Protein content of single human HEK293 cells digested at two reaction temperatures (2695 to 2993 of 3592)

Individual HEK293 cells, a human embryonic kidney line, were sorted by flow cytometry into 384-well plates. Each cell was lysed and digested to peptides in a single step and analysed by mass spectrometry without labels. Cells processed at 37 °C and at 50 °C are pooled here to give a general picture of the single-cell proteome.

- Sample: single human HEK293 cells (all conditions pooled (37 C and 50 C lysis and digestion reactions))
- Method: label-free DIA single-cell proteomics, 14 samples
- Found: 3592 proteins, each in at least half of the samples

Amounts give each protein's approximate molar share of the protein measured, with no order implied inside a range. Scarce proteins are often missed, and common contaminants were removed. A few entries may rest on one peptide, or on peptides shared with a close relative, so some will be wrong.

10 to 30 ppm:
Gene,Name
AACS,Acetoacetyl-CoA synthetase
ABCB7,"Iron-sulfur clusters transporter ABCB7, mitochondrial"
ABCF3,ATP-binding cassette sub-family F member 3
ACAD11,Acyl-CoA dehydrogenase family member 11
ACADS,"Short-chain specific acyl-CoA dehydrogenase, mitochondrial"
ACTN1,Alpha-actinin-1
ACY1,Aminoacylase-1
AIF1L,Allograft inflammatory factor 1-like
ALCAM,CD166 antigen
ALG1,Chitobiosyldiphosphodolichol beta-mannosyltransferase
ANGEL2,Protein angel homolog 2
ANKFY1,Rabankyrin-5
AP4S1,AP-4 complex subunit sigma-1
APH1A,Gamma-secretase subunit APH-1A
APOOL,MICOS complex subunit MIC27
ARFGAP3,ADP-ribosylation factor GTPase-activating protein 3
ARHGAP8,Rho GTPase-activating protein 8
ARIH1,E3 ubiquitin-protein ligase ARIH1
ARL15,ADP-ribosylation factor-like protein 15
ARMC8,Armadillo repeat-containing protein 8
ARMCX3,Armadillo repeat-containing X-linked protein 3
ASPSCR1,Tether containing UBX domain for GLUT4
BAG5,BAG family molecular chaperone regulator 5
BAZ1A,Bromodomain adjacent to zinc finger domain protein 1A
BCKDHA,"2-oxoisovalerate dehydrogenase subunit alpha, mitochondrial"
BCOR,BCL-6 corepressor
BCS1L,Mitochondrial chaperone BCS1
BLOC1S3,Biogenesis of lysosome-related organelles complex 1 subunit 3
BTN3A1,Butyrophilin subfamily 3 member A1
BUB1B,Mitotic checkpoint serine/threonine-protein kinase BUB1 beta
CBX4,E3 SUMO-protein ligase CBX4
CCDC106,Coiled-coil domain-containing protein 106
CCDC47,PAT complex subunit CCDC47
CCNB1,G2/mitotic-specific cyclin-B1
CDKAL1,Threonylcarbamoyladenosine tRNA methylthiotransferase
CDKN2AIPNL,CDKN2AIP N-terminal-like protein
CENPU,Centromere protein U
CHCHD4,Mitochondrial intermembrane space import and assembly protein 40
COG4,Conserved oligomeric Golgi complex subunit 4
COG6,Conserved oligomeric Golgi complex subunit 6
COG8,Conserved oligomeric Golgi complex subunit 8
CORO1A,Coronin-1A
CPD,Carboxypeptidase D
CRCT1,Cysteine-rich C-terminal protein 1
CTAGE3P,Putative cTAGE family member 3
CTR9,RNA polymerase-associated protein CTR9 homolog
CTSC,Dipeptidyl peptidase 1
CTU1,Cytoplasmic tRNA 2-thiolation protein 1
CUL4A,Cullin-4A
CXorf38,Uncharacterized protein CXorf38
CYP20A1,Cytochrome P450 20A1
DCAF7,DDB1- and CUL4-associated factor 7
DCTN6,Dynactin subunit 6
DDA1,DET1- and DDB1-associated protein 1
DDX28,Probable ATP-dependent RNA helicase DDX28
DHCR24,Delta(24)-sterol reductase
DHODH,"Dihydroorotate dehydrogenase (quinone), mitochondrial"
DLG1,Disks large homolog 1
DMAC2L,"ATP synthase subunit s, mitochondrial"
DNAJC21,DnaJ homolog subfamily C member 21
DOCK7,Dedicator of cytokinesis protein 7
EAPP,E2F-associated phosphoprotein
EED,Polycomb protein EED
EIF1,Eukaryotic translation initiation factor 1
EIF4ENIF1,Eukaryotic translation initiation factor 4E transporter
ERAL1,"GTPase Era, mitochondrial"
ERCC2,General transcription and DNA repair factor IIH helicase subunit XPD
ESYT2,Extended synaptotagmin-2
ETFDH,"Electron transfer flavoprotein-ubiquinone oxidoreductase, mitochondrial"
EXOC1,Exocyst complex component 1
EXOSC4,Exosome complex component RRP41
F11R,Junctional adhesion molecule A
FAM98A,Protein FAM98A
FDX1,"Adrenodoxin, mitochondrial"
FHL3,Four and a half LIM domains protein 3
FN3KRP,Ketosamine-3-kinase
FRA10AC1,Protein FRA10AC1
GALNT7,N-acetylgalactosaminyltransferase 7
GBA1,Lysosomal acid glucosylceramidase
GBE1,"1,4-alpha-glucan-branching enzyme"
GCSH,"Glycine cleavage system H protein, mitochondrial"
GGA1,ADP-ribosylation factor-binding protein GGA1
GGA2,ADP-ribosylation factor-binding protein GGA2
GLUL,Glutamine synthetase
GNAI3,Guanine nucleotide-binding protein G(i) subunit alpha-3
GNB1L,Guanine nucleotide-binding protein subunit beta-like protein 1
GOSR1,Golgi SNAP receptor complex member 1
GPX1,Glutathione peroxidase 1
GPX8,Probable glutathione peroxidase 8
GRK2,Beta-adrenergic receptor kinase 1
GSS,Glutathione synthetase
GSTM3,Glutathione S-transferase Mu 3
GYS2,"Glycogen [starch] synthase, liver"
HAUS1,HAUS augmin-like complex subunit 1
HAUS3,HAUS augmin-like complex subunit 3
HAUS4,HAUS augmin-like complex subunit 4
HCCS,Holocytochrome c-type synthase
HIRIP3,HIRA-interacting protein 3
HLA-A,"HLA class I histocompatibility antigen, A alpha chain"
HLA-C,"HLA class I histocompatibility antigen, C alpha chain"
HOXB6,Homeobox protein Hox-B6
HTRA2,"Serine protease HTRA2, mitochondrial"
ILK,Scaffold protein ILK
ILVBL,2-hydroxyacyl-CoA lyase 2
INTS11,Integrator complex subunit 11
IQGAP2,Ras GTPase-activating-like protein IQGAP2
JCHAIN,Immunoglobulin J chain
KAT8,Histone acetyltransferase KAT8
KCTD3,BTB/POZ domain-containing protein KCTD3
KDM3B,Lysine-specific demethylase 3B
KDSR,3-ketodihydrosphingosine reductase
KIAA0930,Uncharacterized protein KIAA0930
LAS1L,Ribosomal biogenesis protein LAS1L
LIPA,Lysosomal acid lipase/cholesteryl ester hydrolase
LMAN2L,VIP36-like protein
LPCAT2,Lysophosphatidylcholine acyltransferase 2
LRCH3,DISP complex protein LRCH3
MAEA,E3 ubiquitin-protein transferase MAEA
MDP1,Magnesium-dependent phosphatase 1
MED17,Mediator of RNA polymerase II transcription subunit 17
MED27,Mediator of RNA polymerase II transcription subunit 27
MED6,Mediator of RNA polymerase II transcription subunit 6
MGAT2,"Alpha-1,6-mannosyl-glycoprotein 2-beta-N-acetylglucosaminyltransferase"
MIPEP,Mitochondrial intermediate peptidase
MPZL1,Myelin protein zero-like protein 1
MRPL18,Large ribosomal subunit protein uL18m
MRPL20,Large ribosomal subunit protein bL20m
MRPS31,Small ribosomal subunit protein mS31
MTERF3,"Transcription termination factor 3, mitochondrial"
MTHFS,5-formyltetrahydrofolate cyclo-ligase
MTMR1,Phosphatidylinositol-3-phosphate phosphatase MTMR1
MYO1C,Unconventional myosin-Ic
NAF1,H/ACA ribonucleoprotein complex non-core subunit NAF1
NARS2,Asparaginyl-tRNA synthetase
NBN,Nibrin
NCKAP1,Nck-associated protein 1
NCSTN,Nicastrin
NDUFA11,NADH dehydrogenase [ubiquinone] 1 alpha subcomplex subunit 11
NEMF,Ribosome quality control complex subunit NEMF
NEU1,Sialidase-1
NFATC1,"Nuclear factor of activated T-cells, cytoplasmic 1"
NME3,Nucleoside diphosphate kinase 3
NMNAT1,Nicotinamide/nicotinic acid mononucleotide adenylyltransferase 1
NRDC,Nardilysin
NSMCE1,Non-structural maintenance of chromosomes element 1 homolog
NT5C3A,Cytosolic 5'-nucleotidase 3A
NT5DC3,5'-nucleotidase domain-containing protein 3
NUDT19,Acyl-coenzyme A diphosphatase NUDT19
OTUD3,OTU domain-containing protein 3
PACC1,Proton-activated chloride channel
PAIP1,Polyadenylate-binding protein-interacting protein 1
PALLD,Palladin
PGAM2,Phosphoglycerate mutase 2
PHC2,Polyhomeotic-like protein 2
PHF10,PHD finger protein 10
PHF23,PHD finger protein 23
PI4KA,Phosphatidylinositol 4-kinase alpha
PIGR,Polymeric immunoglobulin receptor
PIH1D1,PIH1 domain-containing protein 1
PIR,Pirin
PITHD1,PITH domain-containing protein 1
PKN1,Serine/threonine-protein kinase N1
PLCG1,"1-phosphatidylinositol 4,5-bisphosphate phosphodiesterase gamma-1"
PLEKHA1,Pleckstrin homology domain-containing family A member 1
PMF1,Polyamine-modulated factor 1
POC1A,POC1 centriolar protein homolog A
POF1B,Protein POF1B
PON2,Serum paraoxonase/arylesterase 2
PPM1B,Protein phosphatase 1B
PPP4R3B,Serine/threonine-protein phosphatase 4 regulatory subunit 3B
PPT1,Palmitoyl-protein thioesterase 1
PRCP,Lysosomal Pro-X carboxypeptidase
PREB,Guanine nucleotide-exchange factor SEC12
PRKCA,Protein kinase C alpha type
PRKCD,Protein kinase C delta type
PRRC2B,Protein PRRC2B
PTCD1,"Pentatricopeptide repeat-containing protein 1, mitochondrial"
PVR,Poliovirus receptor
QRICH1,Transcriptional regulator QRICH1
RAB12,Ras-related protein Rab-12
RAB3D,Ras-related protein Rab-3D
RAB6C,Ras-related protein Rab-6C
RAP2C,Ras-related protein Rap-2c
RBM12B,RNA-binding protein 12B
RBPJ,Recombining binding protein suppressor of hairless
REEP3,Receptor expression-enhancing protein 3
REPS1,RalBP1-associated Eps domain-containing protein 1
RIPK1,Receptor-interacting serine/threonine-protein kinase 1
RPIA,Ribose-5-phosphate isomerase
RPLP1,Large ribosomal subunit protein P1
RPS6KA5,Ribosomal protein S6 kinase alpha-5
RPUSD3,Mitochondrial mRNA pseudouridine synthase RPUSD3
RSBN1L,Lysine-specific demethylase RSBN1L
SATB2,DNA-binding protein SATB2
SCRIB,Protein scribble homolog
SEC13,Protein SEC13 homolog
SEC23IP,SEC23-interacting protein
SERPINB9,Serpin B9
SFT2D2,Vesicle transport protein SFT2B
SIRT6,NAD-dependent protein deacylase sirtuin-6
SLC25A15,Mitochondrial ornithine transporter 1
SLC25A19,Mitochondrial thiamine pyrophosphate carrier
SLC2A1,"Solute carrier family 2, facilitated glucose transporter member 1"
SLC30A9,"Proton-coupled zinc antiporter SLC30A9, mitochondrial"
SMCHD1,Structural maintenance of chromosomes flexible hinge domain-containing protein 1
SMYD5,Protein-lysine N-trimethyltransferase SMYD5
STAT3,Signal transducer and activator of transcription 3
STK3,Serine/threonine-protein kinase 3
STK38,Serine/threonine-protein kinase 38
STK4,Serine/threonine-protein kinase 4
STOM,Stomatin
STX3,Syntaxin-3
STX4,Syntaxin-4
SYF2,Pre-mRNA-splicing factor SYF2
TAF10,Transcription initiation factor TFIID subunit 10
TAMM41,"Phosphatidate cytidylyltransferase, mitochondrial"
TBC1D15,TBC1 domain family member 15
TBPL1,TATA box-binding protein-like 1
TCAF1,TRPM8 channel-associated factor 1
TELO2,Telomere length regulation protein TEL2 homolog
TENT4B,Terminal nucleotidyltransferase 4B
TERF2,Telomeric repeat-binding factor 2
TERF2IP,Telomeric repeat-binding factor 2-interacting protein 1
TGOLN2,Trans-Golgi network integral membrane protein 2
THOC5,THO complex subunit 5
TMEM115,Transmembrane protein 115
TMEM177,Transmembrane protein 177
TMX4,Thioredoxin-related transmembrane protein 4
TRAFD1,TRAF-type zinc finger domain-containing protein 1
TRMT11,tRNA (guanine(10)-N(2))-methyltransferase TRMT11
TRMT112,Multifunctional methyltransferase subunit TRM112-like protein
TRMT5,tRNA (guanine(37)-N(1))-methyltransferase
TRMT6,tRNA (adenine(58)-N(1))-methyltransferase non-catalytic subunit TRM6
TSC22D2,TSC22 domain family protein 2
TSC22D3,TSC22 domain family protein 3
UBE4A,Ubiquitin conjugation factor E4 A
UTP23,rRNA-processing protein UTP23 homolog
UTP4,U3 small nucleolar RNA-associated protein 4 homolog
VPS28,Vacuolar protein sorting-associated protein 28 homolog
VPS4B,Vacuolar protein sorting-associated protein 4B
WAPL,Wings apart-like protein homolog
WASF1,Actin-binding protein WASF1
WBP4,WW domain-binding protein 4
WDR91,WD repeat-containing protein 91
XIAP,E3 ubiquitin-protein ligase XIAP
ZC3H4,Zinc finger CCCH domain-containing protein 4
ZC3H6,Zinc finger CCCH domain-containing protein 6
ZCCHC17,Zinc finger CCHC domain-containing protein 17
ZNF346,Zinc finger protein 346
ZNF638,Zinc finger protein 638
ZW10,Centromere/kinetochore protein zw10 homolog

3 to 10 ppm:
Gene name,Protein name
ALDH5A1,"Succinate-semialdehyde dehydrogenase, mitochondrial"
ARHGEF1,Rho guanine nucleotide exchange factor 1
ATP11C,Phospholipid-transporting ATPase IG
AURKB,Aurora kinase B
CDC16,Cell division cycle protein 16 homolog
CDCA8,Borealin
CDYL,Chromodomain Y-like protein
CHD1,Chromodomain-helicase-DNA-binding protein 1
DAG1,Dystroglycan 1
DCP2,m7GpppN-mRNA hydrolase
DIDO1,Death-inducer obliterator 1
DSCC1,Sister chromatid cohesion protein DCC1
EIF2B5,Translation initiation factor eIF2B subunit epsilon
EML1,Echinoderm microtubule-associated protein-like 1
ENTR1,Endosome-associated-trafficking regulator 1
EXOC4,Exocyst complex component 4
FSD1,Fibronectin type III and SPRY domain-containing protein 1
INTS14,Integrator complex subunit 14
ITPA,Inosine triphosphate pyrophosphatase
KEAP1,Kelch-like ECH-associated protein 1
MAP3K7,Mitogen-activated protein kinase kinase kinase 7
MARK3,MAP/microtubule affinity-regulating kinase 3
METTL16,RNA N(6)-adenosine-methyltransferase METTL16
MKRN1,E3 ubiquitin-protein ligase makorin-1
MOB2,MOB kinase activator 2
MPLKIP,M-phase-specific PLK1-interacting protein
MRPS30,Large ribosomal subunit protein mL65
NCDN,Neurochondrin
NEMP1,Nuclear envelope integral membrane protein 1
NPC1,NPC intracellular cholesterol transporter 1
NRBP1,Nuclear receptor-binding protein
NUMBL,Numb-like protein
NUP188,Nucleoporin NUP188
ODR4,Protein odr-4 homolog
OSBPL8,Oxysterol-binding protein-related protein 8
PHF8,Histone lysine demethylase PHF8
PPP1R21,Protein phosphatase 1 regulatory subunit 21
PSMG4,Proteasome assembly chaperone 4
QRSL1,"Glutamyl-tRNA(Gln) amidotransferase subunit A, mitochondrial"
RING1,E3 ubiquitin-protein ligase RING1
SERPINA12,Serpin A12
STX18,Syntaxin-18
TDP1,Tyrosyl-DNA phosphodiesterase 1
USP1,Ubiquitin carboxyl-terminal hydrolase 1
VAT1,Synaptic vesicle membrane protein VAT-1 homolog
VPS33A,Vacuolar protein sorting-associated protein 33A
WNK1,Serine/threonine-protein kinase WNK1
YTHDC2,3'-5' RNA helicase YTHDC2